# Dmel\CG14442 – Uncharacterized protein, isoform A, Drosophila melanogaster [Q9W3X2]

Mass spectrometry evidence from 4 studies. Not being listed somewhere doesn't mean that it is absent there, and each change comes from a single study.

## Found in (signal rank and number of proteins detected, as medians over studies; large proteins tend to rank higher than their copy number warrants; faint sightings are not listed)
* head: #3100 of 6200 (2 studies, 2900 to 3400)

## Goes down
* dissected guts of adult male Drosophila melanogaster | P. entomophila infection (16 h) vs uninfected | 2.4-fold (n=5)

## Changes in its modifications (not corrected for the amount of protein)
* K473 SUMOylation (diGly remnant on lysine) (Q7YU88): ovaries of adult Drosophila melanogaster, Ni-affinity purified and K-GG enriched | 6xHis-SUMO-TR pull-down vs wild-type control pull-down | quantified only in His-SUMO (n=3)